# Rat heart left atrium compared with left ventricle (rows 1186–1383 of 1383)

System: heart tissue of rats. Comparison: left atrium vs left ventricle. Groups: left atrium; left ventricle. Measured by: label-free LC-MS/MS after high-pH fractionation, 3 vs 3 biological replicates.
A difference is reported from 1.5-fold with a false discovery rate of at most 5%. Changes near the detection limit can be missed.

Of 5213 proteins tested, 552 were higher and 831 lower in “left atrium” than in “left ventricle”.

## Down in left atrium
{"Gene": "Mrps2", "Name": "mitochondrial ribosomal protein S2", "Fold change": "1.8-fold"}
{"Gene": "Rac1", "Name": "ras-related C3 botulinum toxin substrate 1", "Fold change": "1.8-fold"}
{"Gene": "Sar1b", "Name": "Small COPII coat GTPase SAR1B", "Fold change": "1.8-fold"}
{"Gene": "Mrpl17", "Name": "Large ribosomal subunit protein bL17m", "Fold change": "1.8-fold"}
{"Gene": "Bckdk", "Name": "branched chain ketoacid dehydrogenase kinase", "Fold change": "1.8-fold"}
{"Gene": "Hebp1", "Name": "heme binding protein 1", "Fold change": "1.8-fold"}
{"Gene": "Pank4", "Name": "pantothenate kinase 4", "Fold change": "1.8-fold"}
{"Gene": "Mrpl50", "Name": "mitochondrial ribosomal protein L50", "Fold change": "1.8-fold"}
{"Gene": "Adsl", "Name": "adenylosuccinate lyase", "Fold change": "1.8-fold"}
{"Gene": "Dnpep", "Name": "aspartyl aminopeptidase", "Fold change": "1.8-fold"}
{"Gene": "Rars2", "Name": "arginyl-tRNA synthetase 2, mitochondrial", "Fold change": "1.8-fold"}
{"Gene": "Cygb", "Name": "Cytoglobin", "Fold change": "1.8-fold"}
{"Gene": "Crym", "Name": "crystallin, mu", "Fold change": "1.8-fold"}
{"Gene": "Atpaf1", "Name": "ATP synthase mitochondrial F1 complex assembly factor 1", "Fold change": "1.8-fold"}
{"Gene": "Kyat1", "Name": "cysteine conjugate-beta lyase, cytoplasmic", "Fold change": "1.8-fold"}
{"Gene": "Rmdn1", "Name": "Regulator of microtubule dynamics protein 1", "Fold change": "1.8-fold"}
{"Gene": "Tnik", "Name": "TRAF2 and NCK interacting kinase", "Fold change": "1.8-fold"}
{"Gene": "Acat1", "Name": "Acetyl-CoA acetyltransferase, mitochondrial", "Fold change": "1.8-fold"}
{"Gene": "Tomm22", "Name": "translocase of outer mitochondrial membrane 22 homolog (yeast)", "Fold change": "1.8-fold"}
{"Gene": "Gsto1", "Name": "glutathione S-transferase omega 1", "Fold change": "1.8-fold"}
{"Gene": "Pebp1", "Name": "phosphatidylethanolamine binding protein 1", "Fold change": "1.8-fold"}
{"Gene": "Mrpl15", "Name": "mitochondrial ribosomal protein L15", "Fold change": "1.8-fold"}
{"Gene": "Bpnt1", "Name": "3(2), 5-bisphosphate nucleotidase 1", "Fold change": "1.8-fold"}
{"Gene": "Nudt8", "Name": "nudix (nucleoside diphosphate linked moiety X)-type motif 8", "Fold change": "1.8-fold"}
{"Gene": "Hk2", "Name": "Hexokinase-2", "Fold change": "1.8-fold"}
{"Gene": "Lrrc20", "Name": "leucine rich repeat containing 20", "Fold change": "1.8-fold"}
{"Gene": "Tsfm", "Name": "Elongation factor Ts, mitochondrial", "Fold change": "1.8-fold"}
{"Gene": "Gpx4", "Name": "glutathione peroxidase 4", "Fold change": "1.8-fold"}
{"Gene": "Rpl11", "Name": "ribosomal protein L11", "Fold change": "1.8-fold"}
{"Gene": "Vps33a", "Name": "vacuolar protein sorting 33 homolog A (S. cerevisiae)", "Fold change": "1.8-fold"}
{"Gene": "Carhsp1", "Name": "Calcium-regulated heat stable protein 1", "Fold change": "1.8-fold"}
{"Gene": "Card19", "Name": "similar to RIKEN cDNA 1110007C09", "Fold change": "1.8-fold"}
{"Gene": "Mmaa", "Name": "methylmalonic aciduria (cobalamin deficiency) cblA type", "Fold change": "1.8-fold"}
{"Gene": "Prosc", "Name": "proline synthetase co-transcribed homolog (bacterial)", "Fold change": "1.8-fold"}
{"Gene": "Rpl17", "Name": "Large ribosomal subunit protein uL22", "Fold change": "1.8-fold"}
{"Gene": "Dmac2l", "Name": "ATP synthase subunit s, mitochondrial", "Fold change": "1.8-fold"}
{"Gene": "Sars2", "Name": "seryl-tRNA synthetase 2, mitochondrial", "Fold change": "1.8-fold"}
{"Gene": "Abce1", "Name": "ATP-binding cassette, subfamily E (OABP), member 1", "Fold change": "1.7-fold"}
{"Gene": "Chchd4", "Name": "Mitochondrial intermembrane space import and assembly protein 40", "Fold change": "1.7-fold"}
{"Gene": "Prkaca", "Name": "protein kinase, cAMP-dependent, catalytic, alpha", "Fold change": "1.7-fold"}
{"Gene": "Gtpbp3", "Name": "5-taurinomethyluridine-[tRNA] synthase subunit GTPB3, mitochondrial", "Fold change": "1.7-fold"}
{"Gene": "Podxl", "Name": "podocalyxin-like", "Fold change": "1.7-fold"}
{"Gene": "Tagln", "Name": "transgelin", "Fold change": "1.7-fold"}
{"Gene": "Pum1", "Name": "pumilio RNA-binding family member 1", "Fold change": "1.7-fold"}
{"Gene": "Vdac3", "Name": "voltage-dependent anion channel 3", "Fold change": "1.7-fold"}
{"Gene": "Mrps23", "Name": "mitochondrial ribosomal protein S23", "Fold change": "1.7-fold"}
{"Gene": "Ntmt1", "Name": "N-terminal Xaa-Pro-Lys N-methyltransferase 1", "Fold change": "1.7-fold"}
{"Gene": "Dhps", "Name": "Deoxyhypusine synthase", "Fold change": "1.7-fold"}
{"Gene": "Mrpl1", "Name": "mitochondrial ribosomal protein L1", "Fold change": "1.7-fold"}
{"Gene": "Palmd", "Name": "palmdelphin", "Fold change": "1.7-fold"}
{"Gene": "Ckm", "Name": "creatine kinase, muscle", "Fold change": "1.7-fold"}
{"Gene": "Rpl21", "Name": "similar to ribosomal protein L21", "Fold change": "1.7-fold"}
{"Gene": "Pcbd2", "Name": "pterin 4 alpha carbinolamine dehydratase/dimerization cofactor of hepatocyte nuclear factor 1 alpha (TCF1) 2", "Fold change": "1.7-fold"}
{"Gene": "Casq2", "Name": "calsequestrin 2 (cardiac muscle)", "Fold change": "1.7-fold"}
{"Gene": "Pcmtd1", "Name": "protein-L-isoaspartate (D-aspartate) O-methyltransferase domain containing 1", "Fold change": "1.7-fold"}
{"Gene": "Tfam", "Name": "Transcription factor A, mitochondrial", "Fold change": "1.7-fold"}
{"Gene": "RGD1302996", "Name": "hypothetical protein MGC:15854", "Fold change": "1.7-fold"}
{"Gene": "Agk", "Name": "acylglycerol kinase", "Fold change": "1.7-fold"}
{"Gene": "Tns1", "Name": "tensin 1", "Fold change": "1.7-fold"}
{"Gene": "Rilp", "Name": "Rab interacting lysosomal protein", "Fold change": "1.7-fold"}
{"Gene": "MGC94207", "Name": "similar to RIKEN cDNA C030006K11", "Fold change": "1.7-fold"}
{"Gene": "Ptgr2", "Name": "prostaglandin reductase 2", "Fold change": "1.7-fold"}
{"Gene": "Slc25a51", "Name": "Mitochondrial nicotinamide adenine dinucleotide transporter SLC25A51", "Fold change": "1.7-fold"}
{"Gene": "Rtn1", "Name": "reticulon 1", "Fold change": "1.7-fold"}
{"Gene": "Pmpca", "Name": "peptidase (mitochondrial processing) alpha", "Fold change": "1.7-fold"}
{"Gene": "Abcb8", "Name": "Mitochondrial potassium channel ATP-binding subunit", "Fold change": "1.7-fold"}
{"Gene": "Slc20a2", "Name": "Sodium-dependent phosphate transporter 2", "Fold change": "1.7-fold"}
{"Gene": "Impdh1", "Name": "IMP (inosine 5-monophosphate) dehydrogenase 1", "Fold change": "1.7-fold"}
{"Gene": "Adck1", "Name": "aarF domain containing kinase 1", "Fold change": "1.7-fold"}
{"Gene": "Narfl", "Name": "nuclear prelamin A recognition factor-like", "Fold change": "1.7-fold"}
{"Gene": "Tatdn1", "Name": "TatD DNase domain containing 1", "Fold change": "1.7-fold"}
{"Gene": "Aldh7a1", "Name": "Alpha-aminoadipic semialdehyde dehydrogenase", "Fold change": "1.7-fold"}
{"Gene": "Sccpdh", "Name": "Saccharopine dehydrogenase-like oxidoreductase", "Fold change": "1.7-fold"}
{"Gene": "Atp5mk", "Name": "ATP synthase F(0) complex subunit k, mitochondrial", "Fold change": "1.7-fold"}
{"Gene": "Dhodh", "Name": "dihydroorotate dehydrogenase (quinone)", "Fold change": "1.7-fold"}
{"Gene": "Apoo", "Name": "apolipoprotein O", "Fold change": "1.7-fold"}
{"Gene": "Plin4", "Name": "perilipin 4", "Fold change": "1.7-fold"}
{"Gene": "Glud1", "Name": "glutamate dehydrogenase 1", "Fold change": "1.7-fold"}
{"Gene": "Ociad1", "Name": "OCIA domain containing 1", "Fold change": "1.7-fold"}
{"Gene": "Plpp3", "Name": "phosphatidic acid phosphatase type 2B", "Fold change": "1.7-fold"}
{"Gene": "Grb14", "Name": "growth factor receptor bound protein 14", "Fold change": "1.7-fold"}
{"Gene": "Lap3", "Name": "Cytosol aminopeptidase", "Fold change": "1.7-fold"}
{"Gene": "Rps4x", "Name": "Small ribosomal subunit protein eS4", "Fold change": "1.7-fold"}
{"Gene": "Smad1", "Name": "SMAD family member 1", "Fold change": "1.7-fold"}
{"Gene": "Akr1b1", "Name": "aldo-keto reductase family 1, member B1 (aldose reductase)", "Fold change": "1.7-fold"}
{"Gene": "Abcb7", "Name": "ATP-binding cassette, subfamily B (MDR/TAP), member 7", "Fold change": "1.7-fold"}
{"Gene": "Rpl13a", "Name": "ribosomal protein L13A", "Fold change": "1.7-fold"}
{"Gene": "Rpl13", "Name": "Large ribosomal subunit protein eL13", "Fold change": "1.7-fold"}
{"Gene": "Cox7a2", "Name": "cytochrome c oxidase subunit VIIa polypeptide 2", "Fold change": "1.7-fold"}
{"Gene": "Cluh", "Name": "clustered mitochondria (cluA/CLU1) homolog", "Fold change": "1.7-fold"}
{"Gene": "Fahd2a", "Name": "fumarylacetoacetate hydrolase domain containing 2A", "Fold change": "1.7-fold"}
{"Gene": "Gpd2", "Name": "glycerol-3-phosphate dehydrogenase 2, mitochondrial", "Fold change": "1.7-fold"}
{"Gene": "Mut", "Name": "methylmalonyl CoA mutase", "Fold change": "1.7-fold"}
{"Gene": "Arpc1a", "Name": "actin related protein 2/3 complex, subunit 1A", "Fold change": "1.7-fold"}
{"Gene": "Dusp3", "Name": "dual specificity phosphatase 3", "Fold change": "1.7-fold"}
{"Gene": "Pdk2", "Name": "pyruvate dehydrogenase kinase, isozyme 2", "Fold change": "1.7-fold"}
{"Gene": "Ifit2", "Name": "interferon-induced protein with tetratricopeptide repeats 2", "Fold change": "1.7-fold"}
{"Gene": "Usp10", "Name": "ubiquitin specific peptidase 10", "Fold change": "1.7-fold"}
{"Gene": "Oxct1", "Name": "3-oxoacid CoA transferase 1", "Fold change": "1.7-fold"}
{"Gene": "Alad", "Name": "Delta-aminolevulinic acid dehydratase", "Fold change": "1.7-fold"}
{"Gene": "Letm1", "Name": "Mitochondrial proton/calcium exchanger protein", "Fold change": "1.7-fold"}
{"Gene": "Cpt1b", "Name": "Carnitine O-palmitoyltransferase 1, muscle isoform", "Fold change": "1.7-fold"}
{"Gene": "Gstk1", "Name": "Glutathione S-transferase kappa 1", "Fold change": "1.7-fold"}
{"Gene": "Mccc1", "Name": "methylcrotonoyl-CoA carboxylase 1 (alpha)", "Fold change": "1.7-fold"}
{"Gene": "Mrpl19", "Name": "mitochondrial ribosomal protein L19", "Fold change": "1.7-fold"}
{"Gene": "Dhx30", "Name": "DEAH (Asp-Glu-Ala-His) box helicase 30", "Fold change": "1.7-fold"}
{"Gene": "G3bp2", "Name": "GTPase activating protein (SH3 domain) binding protein 2", "Fold change": "1.7-fold"}
{"Gene": "Dek", "Name": "Protein DEK", "Fold change": "1.7-fold"}
{"Gene": "Rras2", "Name": "related RAS viral (r-ras) oncogene homolog 2", "Fold change": "1.7-fold"}
{"Gene": "Naa10", "Name": "N(alpha)-acetyltransferase 10, NatA catalytic subunit", "Fold change": "1.7-fold"}
{"Gene": "Sh3bgr", "Name": "SH3 domain binding glutamate-rich protein", "Fold change": "1.7-fold"}
{"Gene": "Fars2", "Name": "Phenylalanine--tRNA ligase, mitochondrial", "Fold change": "1.7-fold"}
{"Gene": "Ilvbl", "Name": "ilvB (bacterial acetolactate synthase)-like", "Fold change": "1.7-fold"}
{"Gene": "Mccc2", "Name": "Methylcrotonoyl-CoA carboxylase beta chain, mitochondrial", "Fold change": "1.7-fold"}
{"Gene": "Tmem70", "Name": "transmembrane protein 70", "Fold change": "1.6-fold"}
{"Gene": "Arpc5l", "Name": "actin related protein 2/3 complex, subunit 5-like", "Fold change": "1.6-fold"}
{"Gene": "Mrps27", "Name": "mitochondrial ribosomal protein S27", "Fold change": "1.6-fold"}
{"Gene": "Podn", "Name": "sterol carrier protein 2", "Fold change": "1.6-fold"}
{"Gene": "Cryab", "Name": "Alpha-crystallin B chain", "Fold change": "1.6-fold"}
{"Gene": "Fis1", "Name": "Mitochondrial fission 1 protein", "Fold change": "1.6-fold"}
{"Gene": "Rps25", "Name": "ribosomal protein s25", "Fold change": "1.6-fold"}
{"Gene": "Grtp1", "Name": "growth hormone regulated TBC protein 1", "Fold change": "1.6-fold"}
{"Gene": "Armt1", "Name": "Damage-control phosphatase ARMT1", "Fold change": "1.6-fold"}
{"Gene": "Prodh1", "Name": "proline dehydrogenase (oxidase) 1", "Fold change": "1.6-fold"}
{"Gene": "Tnni3k", "Name": "TNNI3 interacting kinase", "Fold change": "1.6-fold"}
{"Gene": "Slc9a3r2", "Name": "solute carrier family 9, subfamily A (NHE3, cation proton antiporter 3), member 3 regulator 2", "Fold change": "1.6-fold"}
{"Gene": "Inppl1", "Name": "Phosphatidylinositol 3,4,5-trisphosphate 5-phosphatase 2", "Fold change": "1.6-fold"}
{"Gene": "Lypla1", "Name": "lysophospholipase I", "Fold change": "1.6-fold"}
{"Gene": "Chid1", "Name": "chitinase domain-containing protein 1-like", "Fold change": "1.6-fold"}
{"Gene": "Dcakd", "Name": "Dephospho-CoA kinase domain-containing protein", "Fold change": "1.6-fold"}
{"Gene": "Mrps9", "Name": "mitochondrial ribosomal protein S9", "Fold change": "1.6-fold"}
{"Gene": "Timm10", "Name": "Mitochondrial import inner membrane translocase subunit Tim10", "Fold change": "1.6-fold"}
{"Gene": "Acot9", "Name": "acyl-CoA thioesterase 9", "Fold change": "1.6-fold"}
{"Gene": "Acp6", "Name": "acid phosphatase 6, lysophosphatidic", "Fold change": "1.6-fold"}
{"Gene": "Rpl4", "Name": "ribosomal protein L4", "Fold change": "1.6-fold"}
{"Gene": "Homer3", "Name": "homer homolog 3 (Drosophila)", "Fold change": "1.6-fold"}
{"Gene": "Etfrf1", "Name": "LYR motif containing 5", "Fold change": "1.6-fold"}
{"Gene": "Mrpl27", "Name": "mitochondrial ribosomal protein L27", "Fold change": "1.6-fold"}
{"Gene": "Dennd4b", "Name": "DENN/MADD domain containing 4B", "Fold change": "1.6-fold"}
{"Gene": "Supv3l1", "Name": "suppressor of var1, 3-like 1 (S. cerevisiae)", "Fold change": "1.6-fold"}
{"Gene": "Rab21", "Name": "Ras-related protein Rab-21", "Fold change": "1.6-fold"}
{"Gene": "Mrps31", "Name": "Small ribosomal subunit protein mS31", "Fold change": "1.6-fold"}
{"Gene": "Inpp1", "Name": "inositol polyphosphate-1-phosphatase", "Fold change": "1.6-fold"}
{"Gene": "Gys1", "Name": "Glycogen [starch] synthase, muscle", "Fold change": "1.6-fold"}
{"Gene": "Erc1", "Name": "ELKS/RAB6-interacting/CAST family member 1", "Fold change": "1.6-fold"}
{"Gene": "Clpb", "Name": "ClpB caseinolytic peptidase B homolog (E. coli)", "Fold change": "1.6-fold"}
{"Gene": "Pfkm", "Name": "phosphofructokinase, muscle", "Fold change": "1.6-fold"}
{"Gene": "Pald1", "Name": "phosphatase domain containing, paladin 1", "Fold change": "1.6-fold"}
{"Gene": "Tpi1", "Name": "triosephosphate isomerase-like", "Fold change": "1.6-fold"}
{"Gene": "Tars2", "Name": "threonyl-tRNA synthetase 2, mitochondrial (putative)", "Fold change": "1.6-fold"}
{"Gene": "Ccdc58", "Name": "coiled-coil domain containing 58", "Fold change": "1.6-fold"}
{"Gene": "Cdc37", "Name": "cell division cycle 37", "Fold change": "1.6-fold"}
{"Gene": "Lonp1", "Name": "Lon protease homolog, mitochondrial", "Fold change": "1.6-fold"}
{"Gene": "Lsm1", "Name": "LSM1, U6 small nuclear RNA associated", "Fold change": "1.6-fold"}
{"Gene": "Naprt", "Name": "nicotinate phosphoribosyltransferase domain containing 1", "Fold change": "1.6-fold"}
{"Gene": "Ciapin1", "Name": "Anamorsin", "Fold change": "1.6-fold"}
{"Gene": "Emc2", "Name": "ER membrane protein complex subunit 2", "Fold change": "1.6-fold"}
{"Gene": "Fkbp1a", "Name": "FK506 binding protein 1a", "Fold change": "1.6-fold"}
{"Gene": "Hk1", "Name": "hexokinase 1", "Fold change": "1.6-fold"}
{"Gene": "Psme1", "Name": "proteasome (prosome, macropain) activator subunit 1", "Fold change": "1.6-fold"}
{"Gene": "Acad9", "Name": "acyl-CoA dehydrogenase family, member 9", "Fold change": "1.6-fold"}
{"Gene": "Mrps16", "Name": "mitochondrial ribosomal protein S16", "Fold change": "1.6-fold"}
{"Gene": "LOC683897", "Name": "similar to Protein C6orf203", "Fold change": "1.6-fold"}
{"Gene": "Cd47", "Name": "Cd47 molecule", "Fold change": "1.6-fold"}
{"Gene": "Pgk1", "Name": "phosphoglycerate kinase 1", "Fold change": "1.6-fold"}
{"Gene": "Btf3", "Name": "basic transcription factor 3", "Fold change": "1.6-fold"}
{"Gene": "Limch1", "Name": "LIM and calponin homology domains 1", "Fold change": "1.6-fold"}
{"Gene": "Hyi", "Name": "hydroxypyruvate isomerase", "Fold change": "1.6-fold"}
{"Gene": "Coasy", "Name": "CoA synthase", "Fold change": "1.6-fold"}
{"Gene": "Dip2c", "Name": "DIP2 disco-interacting protein 2 homolog C (Drosophila)", "Fold change": "1.5-fold"}
{"Gene": "Cand2", "Name": "cullin-associated and neddylation-dissociated 2 (putative)", "Fold change": "1.5-fold"}
{"Gene": "Pter", "Name": "N-acetyltaurine hydrolase", "Fold change": "1.5-fold"}
{"Gene": "Gcdh", "Name": "glutaryl-CoA dehydrogenase", "Fold change": "1.5-fold"}
{"Gene": "Flad1", "Name": "flavin adenine dinucleotide synthetase 1", "Fold change": "1.5-fold"}
{"Gene": "Hagh", "Name": "hydroxyacyl glutathione hydrolase", "Fold change": "1.5-fold"}
{"Gene": "Anxa11", "Name": "annexin A11", "Fold change": "1.5-fold"}
{"Gene": "Atp5b", "Name": "ATP synthase, H+ transporting, mitochondrial F1 complex, beta polypeptide", "Fold change": "1.5-fold"}
{"Gene": "Hras", "Name": "Harvey rat sarcoma virus oncogene", "Fold change": "1.5-fold"}
{"Gene": "Stx4", "Name": "syntaxin 4", "Fold change": "1.5-fold"}
{"Gene": "Atp5c1", "Name": "ATP synthase, H+ transporting, mitochondrial F1 complex, gamma polypeptide 1", "Fold change": "1.5-fold"}
{"Gene": "Hbs1l", "Name": "HBS1-like protein", "Fold change": "1.5-fold"}
{"Gene": "Uap1l1", "Name": "UDP-N-acteylglucosamine pyrophosphorylase 1-like 1", "Fold change": "1.5-fold"}
{"Gene": "Popdc2", "Name": "popeye domain containing 2", "Fold change": "1.5-fold"}
{"Gene": "Gbas", "Name": "glioblastoma amplified sequence", "Fold change": "1.5-fold"}
{"Gene": "Smyd1", "Name": "SET and MYND domain containing 1", "Fold change": "1.5-fold"}
{"Gene": "Rfk", "Name": "riboflavin kinase", "Fold change": "1.5-fold"}
{"Gene": "Akr1c9", "Name": "3-alpha-hydroxysteroid dehydrogenase", "Fold change": "1.5-fold"}
{"Gene": "Pgam2", "Name": "Phosphoglycerate mutase 2", "Fold change": "1.5-fold"}
{"Gene": "Suclg2", "Name": "succinate-CoA ligase, GDP-forming, beta subunit", "Fold change": "1.5-fold"}
{"Gene": "Atp5h", "Name": "ATP synthase, H+ transporting, mitochondrial Fo complex, subunit d", "Fold change": "1.5-fold"}
{"Gene": "Ldha", "Name": "L-lactate dehydrogenase A chain", "Fold change": "1.5-fold"}
{"Gene": "Adk", "Name": "adenosine kinase", "Fold change": "1.5-fold"}
{"Gene": "Pitrm1", "Name": "pitrilysin metallopeptidase 1", "Fold change": "1.5-fold"}
{"Gene": "Acy1", "Name": "aminoacylase 1", "Fold change": "1.5-fold"}
{"Gene": "Hmgb2", "Name": "High mobility group protein B2", "Fold change": "1.5-fold"}
{"Gene": "Nfs1", "Name": "NFS1 cysteine desulfurase", "Fold change": "1.5-fold"}
{"Gene": "Metap2", "Name": "methionyl aminopeptidase 2", "Fold change": "1.5-fold"}
{"Gene": "Dcn", "Name": "Decorin", "Fold change": "1.5-fold"}